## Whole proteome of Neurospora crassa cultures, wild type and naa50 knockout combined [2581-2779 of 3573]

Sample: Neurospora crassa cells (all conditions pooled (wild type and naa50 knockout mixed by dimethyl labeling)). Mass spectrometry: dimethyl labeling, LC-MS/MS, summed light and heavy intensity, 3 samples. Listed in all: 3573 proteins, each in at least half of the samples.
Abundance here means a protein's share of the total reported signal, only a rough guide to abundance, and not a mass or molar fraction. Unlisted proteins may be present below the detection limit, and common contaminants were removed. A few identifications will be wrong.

| gene name | protein name | share (ppm) | detected in |
| --- | --- | --- | --- |
| NCU08886 | Peptidase M20 domain-containing protein 2 | 10 | 3/3 |
| NCU04578 | ATP-dependent Clp protease proteolytic subunit | 10 | 3/3 |
| arg-13 | Amino-acid transporter arg-13 | 10 | 3/3 |
| NCU05894 | U3 small nucleolar RNA-associated protein 6 N-terminal domain-containing protein | 10 | 3/3 |
| NCU11085 | Trafficking protein particle complex subunit | 10 | 3/3 |
| NCU04061 | Dopa 4,5-dioxygenase | 10 | 3/3 |
| NCU01302 | Hydrolase | 10 | 3/3 |
| NCU07015 | Queuine tRNA-ribosyltransferase catalytic subunit 1 | 10 | 3/3 |
| NCU07942 | Uncharacterized protein | 10 | 3/3 |
| NCU09065 | SMC_N domain-containing protein | 10 | 3/3 |
| NCU03214 | ER lumen protein retaining receptor | 10 | 3/3 |
| NCU16775 | RBR-type E3 ubiquitin transferase | 10 | 3/3 |
| NCU05143 | Rds1 | 10 | 3/3 |
| NCU04594 | 4-carboxymuconolactone decarboxylase | 10 | 3/3 |
| sem-1 | Putative 26S proteasome complex subunit sem-1 | 9.9 | 3/3 |
| NCU06677 | Signal peptidase subunit 3 | 9.9 | 3/3 |
| NCU04212 | TPR domain-containing protein | 9.9 | 3/3 |
| NCU02830 | ARF GTPase activator | 9.9 | 3/3 |
| NCU00469 | Alpha-tubulin suppressor protein Aats1 | 9.9 | 3/3 |
| NCU01167 | BCAS2 family protein | 9.9 | 3/3 |
| NCU06700 | Alpha/beta hydrolase | 9.9 | 3/3 |
| NCU04345 | Adaptin ear-binding coat-associated protein 2 | 9.9 | 3/3 |
| NCU05306 | Pyridox_oxase_2 domain-containing protein | 9.9 | 3/3 |
| NCU05902 | Vacuolar assembly protein | 9.8 | 2/3 |
| NCU02336 | Capsule associated protein | 9.8 | 3/3 |
| NCU03309 | Nedd8-like protein | 9.8 | 2/3 |
| NCU05227 | 20S proteasome maturation protein Ump1 | 9.8 | 3/3 |
| mus-52 | ATP-dependent DNA helicase II subunit 2 | 9.8 | 3/3 |
| efr-3 | Protein efr-3 | 9.8 | 3/3 |
| NCU00550 | zf-C3H1 domain-containing protein | 9.8 | 3/3 |
| NCU02772 | FR47 domain-containing protein | 9.8 | 3/3 |
| NCU07952 | C2H2 type zinc finger domain-containing protein | 9.7 | 3/3 |
| NCU02597 | Amidohydro-rel domain-containing protein | 9.7 | 3/3 |
| NCU01658 | WD repeat protein | 9.7 | 3/3 |
| dap-1 | Dim2-associated protein 1, variant 2 | 9.7 | 3/3 |
| NCU02322 | Mannose-6-phosphate isomerase | 9.7 | 3/3 |
| NCU16790 | CDC73_C domain-containing protein | 9.7 | 3/3 |
| NCU01147 | Tyrosine decarboxylase | 9.7 | 3/3 |
| stk-1 | Serine/threonine-protein kinase bur1 | 9.6 | 3/3 |
| NCU16779 | Ribosome biogenesis protein Urb1 | 9.6 | 3/3 |
| NCU10397 | Phosphatidylinositol 4-kinase PIK1a | 9.6 | 3/3 |
| NCU09545 | Methylenetetrahydrofolate reductase | 9.6 | 3/3 |
| NCU01737 | Uncharacterized protein | 9.6 | 3/3 |
| NCU03088 | Uncharacterized protein | 9.6 | 3/3 |
| NCU08923 | Zinc knuckle domain-containing protein | 9.6 | 3/3 |
| rho-2 | RHO family GTPase Rho2 | 9.5 | 3/3 |
| mak-5 | ATP-dependent RNA helicase mak-5 | 9.5 | 3/3 |
| NCU08117 | Cystathionine gamma-synthase | 9.5 | 3/3 |
| pex2 | Peroxisomal biogenesis factor 2 | 9.5 | 2/3 |
| NCU05921 | BTB domain-containing protein | 9.5 | 3/3 |
| NCU08900 | FMN binding oxidoreductase | 9.4 | 2/3 |
| NCU07081 | Lipase | 9.4 | 3/3 |
| rtt-106 | Histone chaperone rtt-106 | 9.4 | 3/3 |
| NCU01647 | GTP-binding protein ypt4 | 9.4 | 3/3 |
| NCU01319 | Kelch repeat protein | 9.4 | 3/3 |
| NCU02723 | Protein transport protein SFT2 | 9.4 | 3/3 |
| NCU03858 | IEC3 subunit of the Ino80 complex, chromatin re-modelling-domain-containing protein | 9.3 | 3/3 |
| nit-8 | Molybdopterin synthase catalytic subunit | 9.3 | 3/3 |
| NCU02554 | Golgi complex component | 9.3 | 3/3 |
| NCU03998 | Adaptor protein complex 3 Mu3A | 9.3 | 3/3 |
| NCU07551 | U3 snoRNA associated | 9.3 | 3/3 |
| NCU09128 | DUF3453 domain-containing protein | 9.3 | 3/3 |
| NCU08475 | Post-SET domain-containing protein | 9.2 | 3/3 |
| NCU01564 | Calcium dependent mitochondrial carrier protein | 9.2 | 3/3 |
| NCU10143 | Cation-transporting ATPase | 9.2 | 3/3 |
| NCU03765 | 3-5 exonuclease/helicase | 9.2 | 3/3 |
| NCU00064 | Protein BNI4 | 9.2 | 3/3 |
| NCU04518 | MARVEL domain-containing protein | 9.2 | 3/3 |
| NCU07403 | Secretory component protein shr3 | 9.2 | 3/3 |
| apg-14 | SVP1-like protein 2 | 9.2 | 3/3 |
| NCU17240 | rRNA adenine N(6)-methyltransferase | 9.2 | 3/3 |
| NCU00495 | SipA3 | 9.1 | 3/3 |
| NCU02716 | Pre-mRNA splicing factor | 9.1 | 3/3 |
| NCU03811 | Sacsin/Nov domain-containing protein | 9.1 | 3/3 |
| NCU06030 | Regulatory protein ral2, variant | 9.1 | 3/3 |
| NCU02026 | Phospholipid-binding protein | 9.1 | 3/3 |
| NCU00799 | Homocysteine S-methyltransferase | 9.1 | 3/3 |
| NCU06364 | GDSL lipase/acylhydrolase | 9.1 | 3/3 |
| tbg | Tubulin gamma chain | 9.1 | 3/3 |
| NCU03461 | Chromatin modification-related protein | 9 | 3/3 |
| NCU00183 | Protein arginine methyltransferase NDUFAF7 | 9 | 3/3 |
| NCU05491 | Uncharacterized protein | 9 | 2/3 |
| NCU07002 | THO complex component | 9 | 3/3 |
| NCU03961 | WD repeat protein | 9 | 3/3 |
| csn-7a | COP9 signalosome complex subunit 7a | 9 | 3/3 |
| set-7 | SET-7 | 9 | 3/3 |
| NCU03191 | Rab proteins geranylgeranyltransferase | 8.9 | 3/3 |
| NCU00928 | UPF0183 domain-containing protein | 8.9 | 3/3 |
| NCU05302 | GTP-binding protein Obg | 8.9 | 3/3 |
| NCU09343 | DUF829-domain-containing protein | 8.9 | 3/3 |
| NCU01888 | tRNA-specific adenosine deaminase | 8.9 | 3/3 |
| asd-4 | GATA type zinc finger protein asd-4 | 8.9 | 3/3 |
| NCU07187 | DUF7357 domain-containing protein | 8.8 | 3/3 |
| NCU01703 | Aldo-keto reductase | 8.8 | 3/3 |
| pme-1 | Protein phosphatase methylesterase 1 | 8.8 | 3/3 |
| NCU01636 | Glutathione S-transferase kappa | 8.8 | 3/3 |
| oar1 | 3-oxoacyl-[acyl-carrier-protein]-reductase | 8.8 | 3/3 |
| NCU03439 | S-adenosyl-L-methionine-dependent methyltransferase | 8.8 | 3/3 |
| msp-41 | Pre-mRNA-splicing factor syf1 | 8.8 | 3/3 |
| NCU09462 | Uncharacterized protein | 8.7 | 3/3 |
| NCU00900 | Protein phosphatase 4 core regulatory subunit R2 | 8.7 | 3/3 |
| NCU03907 | Pre-rRNA processing protein | 8.7 | 3/3 |
| NCU07666 | DUF1014 domain-containing protein, variant | 8.7 | 3/3 |
| NCU03636 | STE24 endopeptidase | 8.7 | 3/3 |
| bdp-1 | Bromodomain protein-1 | 8.7 | 3/3 |
| NCU00168 | 1-acyl-sn-glycerol-3-phosphate acyltransferase | 8.7 | 3/3 |
| rrd-2 | Serine/threonine-protein phosphatase 2A activator 2 | 8.6 | 3/3 |
| NCU09101 | Acetyl-coenzyme A transporter 1 | 8.6 | 3/3 |
| NCU06366 | Vacuolar calcium ion transporter | 8.6 | 3/3 |
| NCU01927 | GAT domain-containing protein | 8.6 | 3/3 |
| NCU05757 | Nitrilase | 8.6 | 3/3 |
| stk-24 | Protein-serine/threonine kinase | 8.6 | 3/3 |
| NCU01637 | U4/U6 small nuclear ribonucleoprotein | 8.6 | 3/3 |
| NCU06401 | 4a-hydroxytetrahydrobiopterin dehydratase | 8.6 | 3/3 |
| NCU07003 | Uncharacterized protein | 8.6 | 3/3 |
| stk-40 | Serine/threonine protein kinase | 8.6 | 3/3 |
| NCU09219 | Dopey domain-containing protein | 8.5 | 3/3 |
| NCU04498 | Tetratricopeptide repeat protein 15 | 8.5 | 3/3 |
| NCU08413 | N-acetyltransferase domain-containing protein | 8.5 | 3/3 |
| NCU03086 | HpcH/HpaI aldolase/citrate lyase family protein | 8.5 | 2/3 |
| NCU00556 | RNA binding protein | 8.5 | 3/3 |
| NCU02956 | Aspartic proteinase | 8.5 | 3/3 |
| NCU01053 | Uncharacterized protein | 8.5 | 3/3 |
| NCU16638 | DSBA family oxidoreductase | 8.5 | 3/3 |
| NCU02281 | USP domain-containing protein | 8.5 | 3/3 |
| NCU09169 | NmrA family transcriptional regulator | 8.5 | 3/3 |
| nca-2 | Calcium-transporting ATPase | 8.4 | 3/3 |
| NCU00623 | Integral membrane protein | 8.4 | 3/3 |
| NCU03057 | DUF3500 domain-containing protein | 8.4 | 3/3 |
| NCU07678 | MOSC domain-containing protein | 8.4 | 3/3 |
| NCU01304 | Mitochondrial mRNA processing protein PET127 | 8.4 | 3/3 |
| NCU03546 | Kinase | 8.4 | 3/3 |
| NCU00154 | Xaa-Pro dipeptidase, variant | 8.4 | 3/3 |
| NCU06269 | FHA domain-containing protein | 8.3 | 2/3 |
| NCU16657 | Tryptophanyl-tRNA synthetase | 8.3 | 2/3 |
| NCU05133 | Udp-glucose 4-epimerase | 8.3 | 3/3 |
| NCU09643 | Phosphatidate cytidylyltransferase | 8.3 | 2/3 |
| vad-2 | VAD-2, variant | 8.3 | 3/3 |
| NCU02592 | Chitin synthase activator | 8.3 | 2/3 |
| NCU01310 | Uncharacterized protein | 8.3 | 3/3 |
| NCU09291 | Sulfhydryl oxidase | 8.3 | 2/3 |
| NCU07298 | CAIB/BAIF family enzyme | 8.2 | 2/3 |
| NCU02272 | Uncharacterized protein | 8.2 | 3/3 |
| NCU03989 | ADP,ATP carrier protein | 8.2 | 3/3 |
| NCU06122 | GTPase activating protein Sar1 | 8.2 | 3/3 |
| NCU05999 | Protein farnesyltransferase subunit beta | 8.2 | 3/3 |
| NCU06908 | MYND-type domain-containing protein | 8.2 | 3/3 |
| NCU02688 | Ubiquitin-conjugating enzyme E2Z, variant | 8.1 | 3/3 |
| NCU02059 | Endothiapepsin | 8.1 | 3/3 |
| NCU01565 | Adhesin domain-containing protein | 8.1 | 3/3 |
| NCU06746 | Uncharacterized protein | 8.1 | 3/3 |
| NCU00358 | Inositol-pentakisphosphate 2-kinase | 8.1 | 3/3 |
| mus-27 | Chromosome segregation protein | 8.1 | 3/3 |
| NCU04580 | Vacuolar protein sorting protein Vps66 | 8.1 | 3/3 |
| NCU09933 | Ion channel protein | 8.1 | 3/3 |
| NCU07119 | Nonribosomal peptide synthase 2 | 8 | 3/3 |
| NCU06539 | Uncharacterized protein | 8 | 3/3 |
| elp3 | Elongator complex protein 3 | 8 | 3/3 |
| NCU01540 | SPX domain-containing protein | 8 | 3/3 |
| NCU01504 | Calcineurin binding protein | 8 | 3/3 |
| NCU04383 | F-box domain-containing protein | 8 | 3/3 |
| NCU03211 | Autophagy protein | 8 | 3/3 |
| NCU00617 | Phosducin family protein | 7.9 | 3/3 |
| NCU08427 | Activator 1 subunit 3 | 7.9 | 3/3 |
| NCU06367 | Protein YIP | 7.9 | 3/3 |
| NCU06500 | Cell division control protein 25 | 7.9 | 3/3 |
| stk-9 | Serine/threonine protein kinase-9 | 7.9 | 3/3 |
| NCU03131 | FAD dependent oxidoreductase superfamily protein | 7.9 | 3/3 |
| nte1 | Lysophospholipase nte1 | 7.9 | 3/3 |
| NCU01487 | Uncharacterized protein | 7.9 | 3/3 |
| NCU07731 | SAP domain-containing protein | 7.9 | 3/3 |
| acon-2 | Phosphodiesterase | 7.9 | 3/3 |
| NCU01278 | ZW10 C-terminal helical domain-containing protein | 7.8 | 3/3 |
| NCU01644 | Intracellular protein transporter UsoA | 7.8 | 3/3 |
| NCU09621 | Guanine deaminase | 7.8 | 3/3 |
| NCU07023 | LAlv9 family protein | 7.8 | 3/3 |
| bem46 | Bem46 family protein, variant | 7.8 | 3/3 |
| NCU04908 | Metallo-beta-lactamase domain-containing protein | 7.8 | 3/3 |
| NCU04151 | Mso1_Sec1_bdg domain-containing protein | 7.8 | 3/3 |
| pex1 | Peroxisome biosynthesis protein | 7.7 | 3/3 |
| NCU04136 | Transcription initiation factor TFIID subunit | 7.7 | 3/3 |
| NCU03206 | C2H2 finger domain-containing protein | 7.6 | 3/3 |
| crf7-1 | Chromodomain-helicase-DNA-binding protein 4 | 7.6 | 3/3 |
| NCU01809 | AAA family ATPase/60S ribosome export protein Rix7 | 7.6 | 3/3 |
| NCU00352 | Phospholipid-transporting ATPase | 7.6 | 3/3 |
| paa-1 | Polyadenylation factor subunit 2 | 7.6 | 3/3 |
| NCU01150 | UBA domain-containing protein 3 | 7.6 | 3/3 |
| NCU11287 | AB hydrolase-1 domain-containing protein | 7.6 | 3/3 |
| dbp-4 | ATP-dependent RNA helicase dbp-4 | 7.5 | 3/3 |
| NCU03079 | PhoD-like phosphatase domain-containing protein | 7.5 | 2/3 |
| NCU07587 | Transcription factor SWI6 | 7.5 | 3/3 |
| NCU00135 | Phosphatidyl synthase | 7.5 | 3/3 |
| ALG13 | UDP-N-acetylglucosamine transferase subunit ALG13 | 7.5 | 3/3 |
| cen-c | Centromere protein C | 7.5 | 3/3 |
| NCU04407 | RNA methylase | 7.4 | 2/3 |
| NCU08417 | Histone deacetylation protein Rxt3 | 7.4 | 3/3 |
| rcf1 | Respiratory supercomplex factor 1, mitochondrial | 7.4 | 3/3 |
| NCU04788 | Cytosolic Fe-S cluster assembling factor NBP35 | 7.4 | 3/3 |
| NCU09806 | Uncharacterized protein | 7.4 | 3/3 |